**Sensor histidine kinase/response regulator (PP_1492), Pseudomonas putida**

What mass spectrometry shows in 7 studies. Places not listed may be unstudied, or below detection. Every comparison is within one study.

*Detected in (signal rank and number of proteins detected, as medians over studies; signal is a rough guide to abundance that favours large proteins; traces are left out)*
• cultured cells — no. 1400 of 2200 (5 studies, 1300 to 1700)

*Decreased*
• Pseudomonas putida KT2440 CRISPRi strains engineered for isoprenol production; CRISPRi PP_0368+PP_0751+PP_0813 vs control strain: 8.1× (n=3)
• genome-reduced Pseudomonas putida KT2440 SEM1.4 cells grown on acetate minimal medium; acetate-evolved clone vs parental strain, both grown in 100 mM acetate: 3.9× (n=4)